Prosbeta6, Proteasome subunit beta type-1, Drosophila melanogaster

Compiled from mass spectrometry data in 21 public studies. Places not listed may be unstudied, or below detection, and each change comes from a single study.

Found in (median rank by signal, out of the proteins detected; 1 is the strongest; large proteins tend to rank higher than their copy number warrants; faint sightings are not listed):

- preblastoderm embryo extract — no. 150 of 2500 (1 study)
- testis — no. 400 of 5700 (1 study)
- prepupa — no. 590 of 6900 (1 study)
- S2R+ cells — no. 520 of 4200 (1 study)
- embryo — no. 340 of 1600 (1 study)
- head — no. 670 of 4600 (4 studies, 470 to 1000)
- S2 cells (Drosophila melanogaster with Cricket paralysis virus) — no. 370 of 1400 (1 study)
- S2 cells — no. 380 of 1400 (1 study)
- trachea — no. 360 of 700 (1 study)
- larva — no. 1100 of 5100 (2 studies, 580 to 1500)
- male accessory gland — no. 580 of 1500 (1 study)
- flight muscle — no. 760 of 2200 (1 study)
- whole body — no. 930 of 3100 (3 studies, 600 to 1100)
- midgut — no. 650 of 1400 (3 studies, 520 to 700)
- female reproductive tract — no. 860 of 1700 (1 study)

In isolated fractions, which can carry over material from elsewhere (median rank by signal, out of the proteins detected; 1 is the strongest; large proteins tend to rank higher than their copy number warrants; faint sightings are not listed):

- L2-4 cells, cytoplasm — no. 410 of 3300 (1 study)
- L2-4 cells, membranes — no. 580 of 3900 (1 study)
- brain, mitochondria — no. 480 of 2000 (1 study)
- L2-4 cells, soluble nuclear extract — no. 760 of 3800 (1 study)
- L2-4 cells, chromatin — no. 860 of 3400 (1 study)

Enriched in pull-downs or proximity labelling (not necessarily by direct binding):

- cytosolic V5-TurboID vs lacZ without TurboID, in NeutrAvidin pull-downs of biotinylated proteins from fat body of Drosophila melanogaster larvae 6 h after wing imaginal disc ablation: 12-fold (n=3)
- cytosolic V5-TurboID vs lacZ without TurboID, in NeutrAvidin pull-downs of biotinylated proteins from fat body of Drosophila melanogaster larvae 0 h after wing imaginal disc ablation: 3.9-fold (n=3)
- cytosolic V5-TurboID vs lacZ without TurboID, in NeutrAvidin pull-downs of biotinylated proteins from fat body of non-ablated Drosophila melanogaster larvae, sampled at the 0 h time point: 21-fold (n=3)